# NADH dehydrogenase [ubiquinone] 1 alpha subcomplex subunit 12 (LOC100500489), Glycine max

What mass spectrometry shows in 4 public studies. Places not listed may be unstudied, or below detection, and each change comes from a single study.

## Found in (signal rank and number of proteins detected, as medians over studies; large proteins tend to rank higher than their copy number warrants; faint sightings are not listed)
root [#880 of 5500 (1 study)]
radicle [#920 of 3100 (1 study)]
alternative protein food [#1900 of 4300 (1 study)]
leaf [#2900 of 7200 (1 study)]